Title: PF3D7_0303600 (Plasmoredoxin) in Plasmodium falciparum

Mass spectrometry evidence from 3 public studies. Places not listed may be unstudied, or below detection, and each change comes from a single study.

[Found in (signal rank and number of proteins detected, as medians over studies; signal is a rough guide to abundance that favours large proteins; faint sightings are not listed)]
• asexual blood stage (Plasmodium falciparum with Homo sapiens)  rank 1700 of 5900 (1 study)
• cultured cells  rank 1900 of 3800 (2 studies, 1200 to 2600)
• gametocytes  rank 3000 of 4700 (1 study)